== CTHT_0058240 (Dynein light chain) in Chaetomium thermophilum ==

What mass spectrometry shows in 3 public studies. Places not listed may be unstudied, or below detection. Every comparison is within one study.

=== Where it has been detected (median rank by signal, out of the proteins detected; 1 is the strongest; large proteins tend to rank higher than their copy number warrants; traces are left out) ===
- cultured cells  no. 690 of 5000 (1 study)
- mycelium  no. 1500 of 3700 (1 study)

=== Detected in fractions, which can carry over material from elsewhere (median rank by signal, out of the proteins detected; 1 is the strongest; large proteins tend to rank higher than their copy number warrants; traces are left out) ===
- cultured cells, high-molecular-weight SEC fractions  no. 310 of 3000 (1 study)